ACOT11, Acyl-coenzyme A thioesterase 11, Homo sapiens

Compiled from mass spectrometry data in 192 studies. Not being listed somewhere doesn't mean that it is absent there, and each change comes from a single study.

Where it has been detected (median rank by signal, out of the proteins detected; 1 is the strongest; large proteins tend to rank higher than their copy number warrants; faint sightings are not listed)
- SW1463 cells; rank 1400 of 8600 (1 study)
- colon goblet cells; rank 1300 of 6800 (1 study)
- skin organoid epidermis; rank 1400 of 7100 (1 study)
- epidermis of skin equivalent; rank 1100 of 3700 (1 study)
- jejunal enterocytes; rank 1600 of 6200 (1 study)
- intestinal organoid monolayers (Homo sapiens with microbial community); rank 1700 of 6300 (1 study)
- interventricular septum; rank 1600 of 5400 (1 study)
- heart left ventricle; rank 1700 of 5500 (3 studies, 1300 to 2300)
- kidney cortex; rank 1800 of 6200 (1 study)
- cultured breast cell line; rank 1900 of 6900 (1 study)
- right ventricle myocardium; rank 1200 of 2600 (1 study)
- iPSC-derived microglia; rank 1900 of 6500 (3 studies, 1500 to 2300)
- retinal pigment epithelium; rank 2000 of 7100 (1 study)
- jejunal mucosa; rank 1900 of 6400 (1 study)
- esophagus; rank 1800 of 5900 (2 studies, 1400 to 2200)
- heart; rank 1600 of 4300 (2 studies, 1400 to 1800)
- left ventricle; rank 1800 of 5000 (5 studies, 1100 to 2100)
- LS1034 cells; rank 2300 of 7900 (1 study)
- left atrium; rank 1900 of 5300 (1 study)
- left ventricle myocardium; rank 1400 of 2700 (2 studies, 1000 to 1700)
- colorectal cancer organoids; rank 2100 of 6200 (1 study)
- esophageal epithelium; rank 1400 of 2500 (1 study)
- craniopharyngioma; rank 2000 of 5300 (1 study)
- blood neutrophils; rank 1700 of 3900 (2 studies, 760 to 2700)
- iPSC-derived macrophages; rank 2100 of 5300 (3 studies, 2000 to 3900)
- colon organoids; rank 2400 of 7500 (1 study)
- intestinal epithelial cell monolayers; rank 2100 of 5500 (1 study)
- myocardium; rank 1600 of 2800 (1 study)
- HPAF-II cells; rank 2100 of 4900 (1 study)
- colon; rank 2100 of 4400 (4 studies, 1300 to 2800)
- MCF10A cells; rank 2800 of 7400 (3 studies, 1700 to 5300)
- kidney; rank 2000 of 3800 (4 studies, 1900 to 2200)
- neutrophils; rank 2100 of 3900 (2 studies, 1400 to 2700)
- LS180 cells; rank 3500 of 11000 (1 study)
- microglia; rank 2800 of 7200 (1 study)
- colon mucosa; rank 2000 of 3700 (4 studies, 1600 to 2100)
- rectal cancer; rank 2100 of 4000 (1 study)
- keratinocytes; rank 2200 of 4300 (1 study)
- THP-1 macrophages (Homo sapiens with Vaccinia virus); rank 2900 of 7200 (1 study)
- kidney tubules; rank 2400 of 5000 (1 study)
- right atrium; rank 2500 of 5200 (2 studies, 2100 to 2900)
- colorectal tumor; rank 3200 of 8000 (2 studies, 2600 to 3800)
- H441 cells; rank 3100 of 7600 (1 study)
- iPSC-derived retinal pigment epithelium; rank 3200 of 7600 (1 study)
- HaCaT cells; rank 3300 of 8400 (3 studies, 2500 to 4500)
- soleus muscle; rank 2200 of 3600 (1 study)
- transplanted colon organoids; rank 2500 of 4700 (1 study)
- enteroids; rank 2900 of 6300 (1 study)
- OE19 cells; rank 2200 of 3200 (1 study)
- liver metastasis; rank 3200 of 7000 (1 study)
- kidney tubulointerstitium; rank 3200 of 6800 (1 study)
- ileum; rank 2300 of 3500 (1 study)
- THP-1 cells; rank 3000 of 6000 (4 studies, 2100 to 4200)
- colorectal adenoma; rank 2800 of 5200 (2 studies, 2700 to 2900)
- pancreas; rank 3100 of 6200 (1 study)
- Capan-2 cells; rank 2800 of 4900 (1 study)
- skin-derived mast cells; rank 2500 of 4100 (1 study)
- pancreatic stroma; rank 2900 of 5300 (1 study)
- organotypic epidermis; rank 3300 of 6700 (1 study)
- HT-29 cells; rank 3800 of 8300 (4 studies, 2700 to 6300)
- sperm; rank 3500 of 6800 (2 studies, 1800 to 5100)
- HEL cells; rank 3100 of 5500 (1 study)
- monocyte-derived macrophages; rank 3200 of 5800 (3 studies, 2700 to 3300)
- lung; rank 4200 of 9800 (2 studies, 3200 to 5300)
- HCT116 cells; rank 3600 of 7200 (13 studies, middle half 3100 to 4100)
- pancreatic tumor; rank 3900 of 8200 (2 studies, 3500 to 4400)
- HPAC cells; rank 3400 of 6100 (1 study)
- GP2d cells; rank 3500 of 6200 (1 study)
- HaCaT cells (Homo sapiens with Human alphaherpesvirus 1); rank 3300 of 5800 (1 study)
- metastatic pancreatic ductal adenocarcinoma tumor; rank 3700 of 7000 (1 study)
- SKM-1 cells; rank 3500 of 6000 (1 study)
- AGS cells; rank 3300 of 5300 (3 studies, 1100 to 3500)
- THP-1 macrophages; rank 3300 of 5200 (4 studies, 3100 to 3600)
- urothelial cells (Homo sapiens with BK polyomavirus); rank 3900 of 7500 (1 study)
- choroid plexus organoids; rank 3600 of 6300 (1 study)
- Calu-3 cells (Homo sapiens with Severe acute respiratory syndrome coronavirus 2); rank 3900 of 7400 (1 study)
- urothelial cells; rank 4000 of 7500 (1 study)
- SCaBER cells; rank 3400 of 5400 (1 study)
- patient-derived tumoroids; rank 3700 of 6600 (1 study)
- Kasumi-1 cells; rank 3300 of 5000 (2 studies, 2800 to 3700)
- CaOV3 cells; rank 3300 of 5000 (1 study)
- cardiac organoids; rank 3400 of 5200 (2 studies, 2300 to 4400)
- EBC-1 cells; rank 3900 of 7100 (1 study)
- pancreatic islets; rank 3200 of 4700 (1 study)
- ME-1 cells; rank 3500 of 5800 (1 study)
- SNU-C5 cells (Homo sapiens with Escherichia coli); rank 4400 of 9100 (1 study)
- bronchial epithelial cells; rank 3400 of 5500 (1 study)
- Caco-2 cells; rank 3400 of 5200 (1 study)
- pleura; rank 3500 of 5500 (1 study)
- pancreatic neuroendocrine neoplasm; rank 4000 of 7000 (1 study)
- THP-1 cells (Homo sapiens with Semliki Forest virus); rank 3400 of 4900 (1 study)
- bronchial epithelial cells (Homo sapiens with Severe acute respiratory syndrome-related coronavirus); rank 3600 of 5400 (1 study)
- SNU-C5 cells; rank 4300 of 8000 (1 study)
- exocrine pancreas parenchyma; rank 3700 of 5900 (1 study)
- Caco-2 cells (Homo sapiens with Severe acute respiratory syndrome coronavirus 2); rank 3500 of 5200 (1 study)
- placenta barrier model; rank 4100 of 7000 (1 study)
- DAOY cells; rank 4100 of 7000 (1 study)
- EGI-1 cells; rank 3800 of 5800 (1 study)
- U1 cells (Homo sapiens with Human immunodeficiency virus 1); rank 4000 of 6400 (1 study)
- U937 cells; rank 4200 of 6800 (2 studies, 3500 to 4900)
- bronchial epithelial cells (Homo sapiens with Severe acute respiratory syndrome coronavirus 2); rank 3700 of 5400 (1 study)
- Merkel cell carcinoma xenograft tumor (Homo sapiens with Mus musculus); rank 5300 of 11000 (1 study)
- gastric cancer cell lines; rank 4500 of 7500 (1 study)
- AML cells; rank 3900 of 5700 (2 studies, 3200 to 4600)
- iPSC-derived cardiomyocytes; rank 4100 of 6300 (2 studies, 3800 to 4400)
- IMR-90 cells; rank 4500 of 7500 (1 study)
- embryoid bodies; rank 5100 of 9500 (1 study)
- induced pluripotent stem cells; rank 5200 of 9600 (1 study)
- head and neck squamous cell carcinoma tumor; rank 5100 of 9200 (1 study)
- LNCaP cells; rank 4400 of 6600 (3 studies, 3900 to 5600)
- OCI-AML3 cells; rank 4200 of 6000 (1 study)
- prefrontal cortex; rank 5000 of 8500 (1 study)
- Huh7 cells; rank 4600 of 7200 (1 study)
- melanoma cells; rank 4700 of 7400 (1 study)
- mesangial cells; rank 4500 of 6800 (1 study)
- BT-549 cells; rank 4600 of 7000 (1 study)
- KBM-7 cells; rank 4800 of 7500 (1 study)
- TEX cells; rank 4600 of 6800 (1 study)
- jejunal enteroids; rank 4600 of 6700 (1 study)
- mobilized peripheral blood CD34+ cells; rank 5200 of 8300 (1 study)
- synovial membrane; rank 4800 of 7000 (1 study)
- SH-SY5Y cells; rank 5400 of 8900 (2 studies, 5300 to 5500)
- MCF7 cells; rank 4700 of 6900 (1 study)
- fibroblasts (Homo sapiens with Murine respirovirus); rank 4900 of 7300 (1 study)
- leukemic stem/progenitor cells; rank 5100 of 7800 (1 study)
- fibroblasts; rank 4900 of 7300 (1 study)
- MIA PaCa-2 cells; rank 5400 of 8600 (1 study)
- SK-MEL-28 cells; rank 6100 of 11000 (1 study)
- BT-20 cells; rank 5400 of 8100 (1 study)
- foreskin fibroblasts; rank 5700 of 9000 (1 study)
- KYSE-270 cells; rank 5500 of 8300 (1 study)
- MDA-MB-468 cells; rank 6400 of 11000 (1 study)
- DLD-1 cells; rank 5900 of 8900 (3 studies, 3700 to 6100)
- A375 cells; rank 5900 of 9000 (1 study)
- endothelial colony forming cells; rank 5700 of 8300 (1 study)
- U2OS cells; rank 5900 of 8700 (1 study)
- NCI-H660 cells; rank 6200 of 9500 (1 study)
- ovarian tumor; rank 6100 of 8900 (1 study)
- D283 Med cells; rank 6500 of 9600 (1 study)
- HEK293 cells; rank 7200 of 11000 (1 study)

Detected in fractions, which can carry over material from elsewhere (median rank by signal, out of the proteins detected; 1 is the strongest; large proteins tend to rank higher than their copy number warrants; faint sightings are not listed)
- retinal pigment epithelium, mitochondria-enriched fraction; rank 960 of 4100 (1 study)

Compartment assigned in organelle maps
- cytosol, including cytoskeleton; HCC827 cells, MCF7 cells

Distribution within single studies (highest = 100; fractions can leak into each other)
- large intestine cancer cell lines 100, stomach cancer cell lines 43, pleura cancer cell lines 42, esophagus cancer cell lines 42, down to breast cancer cell lines 23
- HCC70 cells 100, HCC1937 cells 56, HCC1954 cells 27, SK-BR-3 cells 27, down to LCC2 cells 21
- SUM149PT cells 100, BT-20 cells 69, HCC38 cells 51, HCC1419 cells 49, down to T47D cells 28
- HCC1937 cells 100, SUM185PE cells 83, MDA-MB-468 cells 68, MDA-MB-231 cells 46, down to MDA-MB-453 cells 26
- HT-29 cells 100, induced pluripotent stem cells 24, RKO cells 6
- ALL-PO cells 100, MOLT-16 cells 81, MOLT-17 cells 79, NALM-16 cells 73, down to MN-60 cells 11

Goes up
- TGS1 knockdown vs control shRNA [human acute myeloid leukaemia cells]: 1.6x (n=3)
- differentiated cells vs stem cells [differentiated epithelial cells of human colon organoids grown in vitro vs stem cells of human colon organoids grown in vitro]: 1.7x (n=3)
- Torin vs DMSO [cultured human cells (FamC set)]: 1.4x (n=4)
- conversion into adipocyte-like cells vs non-converted fibroblasts [normal human dermal fibroblasts cultured in vitro]: 63x (n=6)
- neoplastic parenchyma vs histologically healthy acinar parenchyma [microdissected parenchymal regions of pancreas from pancreatic ductal adenocarcinoma patients]: 3.5x (n=9)
- 14 days on 2D polystyrene vs day 0 [CD34-positive hematopoietic stem cells from mobilized peripheral blood of healthy donors, expanded in vitro]: 1.9x (n=4)
- 14 days on 3D PDMS scaffolds vs day 0 [CD34-positive hematopoietic stem cells from mobilized peripheral blood of healthy donors, expanded in vitro]: 1.8x (n=4)
- day 60 vs day 5 of maturation, wild type [human iPSC-derived cardiomyocytes]: quantified only in WT day 60 flat (n=3)
- day 60 vs day 5 of maturation, cTnC D65A mutant [human iPSC-derived cardiomyocytes]: quantified only in D65A day 60 flat (n=3)
- passage 0 vs day 17 of differentiation [human induced pluripotent stem cells differentiated into keratinocytes in culture]: 3.1x (n=5)
- apical-out suspension culture vs Matrigel culture, both in differentiation medium for 6 days [human jejunal enteroids derived from adult stem cells]: 5.6x (n=4)
- differentiation day 2 (48 h) vs proliferating myoblasts (day -1) [immortalized human KM155C25 skeletal muscle satellite cells]: 1.4x (n=3)
- differentiation day 3 (72 h) vs proliferating myoblasts (day -1) [immortalized human KM155C25 skeletal muscle satellite cells]: 1.7x (n=3)
- differentiation day 4 (96 h) vs proliferating myoblasts (day -1) [immortalized human KM155C25 skeletal muscle satellite cells]: 1.6x (n=3)
- 10 nM R1881 vs ethanol vehicle [human LNCaP cells grown in charcoal-stripped serum medium]: 1.7x (n=3)
- RMC-7977 (168 h) vs DMSO [human PANC-1 pancreatic cancer cells]: 1.6x (n=3)
- day 59 duct-like organoids vs day 13 pancreatic progenitors [pancreatic cells differentiated in vitro from human embryonic stem cell line HUES8]: 5.1x (n=3)
- 5 uM brequinar (7 days) vs DMSO [human PaTu-8902 pancreatic cancer cells]: 1.4x (n=3)
- MVA infection (12 h) vs mock-infected (12 h) [PMA-differentiated human THP-1 macrophages]: 1.4x (n=2)
- MVA infection with cytosine arabinoside (12 h) vs mock-infected (12 h) [PMA-differentiated human THP-1 macrophages]: 1.4x (n=2)

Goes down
- 22Rv1 prostate cancer cells vs benign RWPE-1 cells, both in MEM [human 22Rv1 prostate cancer cells vs human RWPE-1 benign prostate epithelial cells]: quantified only in RWPE-1 MEM (n=3)
- colorectal cancer tumor vs adjacent normal tissue [colon tissue from colorectal cancer patients]: 1.6x (n=45)
- interferon gamma (600 ng/ml, 48 h) vs DMSO vehicle control [colorectal cancer patient-derived organoid cells expanded in culture]: 1.4x (n=3)
- colorectal adenocarcinoma vs matched benign colonic mucosa [colorectal adenocarcinoma tissue of colorectal cancer patients vs colonic mucosa of colorectal cancer patients]: 2.1x (n=15)
- embryoid bodies vs iPSCs [embryoid bodies differentiated from human hi12 iPSCs vs human hi12 induced pluripotent stem cells]: 1.9x (n=3)
- active eosinophilic esophagitis vs controls without active disease [esophageal biopsies from people]: 2.6x (n=15)
- gefitinib-resistant HCC827/GR vs parental HCC827 [human HCC827 lung adenocarcinoma cells]: 1.8x (n=3)
- Ngn2-induced neurons (18 days) vs hiPSCs [human hiPSC-derived Ngn2-induced neurons vs human hiPSCs]: 32x (n=2)
- iPSC 201B7 vs parental dermal fibroblasts [human induced pluripotent stem cells 201B7 vs human dermal fibroblasts HDF1388 in culture]: quantified only in Fibroblasts (n=3)
- day 3 of neuronal differentiation vs undifferentiated iPSCs [human KOLF2.1J iPSCs differentiated into neurons in culture]: 5x (n=5)
- co-culture with neural progenitor cells vs spheroids alone [human MCF-7 breast cancer cells FACS-sorted from 3D spheroids]: 1.5x (n=4)
- PC3 prostate cancer cells vs benign RWPE-1 cells, both in MEM [human PC3 prostate cancer cells vs human RWPE-1 benign prostate epithelial cells]: quantified only in RWPE-1 MEM (n=3)
- 12 h after enzymatic dissociation vs undissociated monolayer [human induced pluripotent stem cell-derived retinal pigment epithelium monolayers]: 1.3x (n=3)
- 48 h after enzymatic dissociation vs undissociated monolayer [human induced pluripotent stem cell-derived retinal pigment epithelium monolayers]: 1.7x (n=3)
- differentiation for 10 days vs undifferentiated, wild type [human SH-SY5Y neuroblastoma cells]: 1.8x (n=3)
- 2% DMSO vs N2B27 medium without DMSO [human naive pluripotent stem cells differentiated in 2D culture toward trophectoderm]: 1.5x

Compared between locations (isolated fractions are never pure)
- exomeres vs extracellular vesicle pellet, 2D culture [conditioned medium of human DiFi colorectal cancer cells]: 3.5x lower (n=3)
- supermeres vs extracellular vesicle pellet, 2D culture [conditioned medium of human DiFi colorectal cancer cells]: quantified only in EV pellet 2D (n=3)
- HT-29 cells vs iPSCs [Homo sapiens]: 4.3x higher (n=3)